Pseudomonas aeruginosa NADH-quinone oxidoreductase subunit E (nuoE)

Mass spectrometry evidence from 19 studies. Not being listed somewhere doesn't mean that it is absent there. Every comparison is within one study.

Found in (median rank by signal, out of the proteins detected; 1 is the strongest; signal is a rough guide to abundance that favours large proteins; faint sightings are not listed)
cultured cells — #590 of 2500 (16 studies, middle half 480 to 660)
cultured cells (Pseudomonas aeruginosa with Pseudomonas phage phiKZ) — #790 of 3300 (1 study)
intracellular in epithelial cells (Pseudomonas aeruginosa with Homo sapiens) — #1100 of 4200 (1 study)
pellicle biofilm — #840 of 1800 (1 study)

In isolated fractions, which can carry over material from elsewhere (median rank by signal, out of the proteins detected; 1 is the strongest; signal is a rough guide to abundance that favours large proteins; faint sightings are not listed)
cultured cells, membranes — #170 of 3600 (1 study)
cultured cells, extracellular vesicles — #270 of 1800 (1 study)

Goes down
oxaborole-resistant mutant 11 vs wild type, in Pseudomonas aeruginosa cultured in LB medium to early stationary phase: 2.6× (n=4)
nutrient-replete growth vs 48 h nitrogen starvation, in Pseudomonas aeruginosa UCBPP-PA14 cells in MOPS minimal medium: 1.6× (n=4)